Olfactory bulb proteins in amyotrophic lateral sclerosis compared with neurologically normal controls (human, post-mortem)

Whole olfactory bulbs from people who died with amyotrophic lateral sclerosis (ALS) were compared with bulbs from age- and sex-matched controls without neurological disease, using label-free proteomics. ALS is a fatal degeneration of upper and lower motor neurons, and most cases show aggregates of the RNA-binding protein TDP-43. Smell impairment has been reported as a non-motor feature of the disease, and TDP-43 inclusions have been seen in the olfactory bulb.

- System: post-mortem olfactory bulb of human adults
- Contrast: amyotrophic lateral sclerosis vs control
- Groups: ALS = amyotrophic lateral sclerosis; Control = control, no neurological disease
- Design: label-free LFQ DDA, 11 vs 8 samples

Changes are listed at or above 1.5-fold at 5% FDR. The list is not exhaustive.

Of 2786 proteins tested, none was higher and 6 lower in “ALS” than in “Control”.

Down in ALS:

| gene | protein | factor | same direction in |
| --- | --- | --- | --- |
| BASP1 | Brain acid soluble protein 1 | 4.8x | 11/11 |
| SCG2 | Secretogranin-2 | 1.9x | 10/10 |
| CALU | Calumenin | 1.7x | 8/8 |
| TPM1 | Tropomyosin 1 | 1.7x | 10/10 |
| TPM4 | Tropomyosin alpha-4 chain | 1.6x | 11/11 |
| CHMP4B | Charged multivesicular body protein 4b | 1.5x | 11/11 |

All of the changes are decreases in ALS. They include the neuronal growth-cone protein BASP1, the dense-core vesicle protein secretogranin-2, the ER-resident calcium-binding protein calumenin, the tropomyosins TPM1 and TPM4, and the ESCRT-III component CHMP4B. This is autopsy tissue from different donors, so post-mortem interval, agonal state and disease stage may contribute to the differences.